**16-HETE**

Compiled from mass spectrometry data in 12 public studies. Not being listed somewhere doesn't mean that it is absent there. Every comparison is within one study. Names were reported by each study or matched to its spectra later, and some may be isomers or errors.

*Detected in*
blood plasma (Homo sapiens) | 5 studies
blood serum (Mus musculus) | 4 studies
liver (Homo sapiens) | 1 study
blood serum (Homo sapiens) | 1 study
heart (Mus musculus) | 1 study
kidney (Mus musculus) | 1 study
lung (Mus musculus) | 1 study
blood plasma (Mus musculus) | 1 study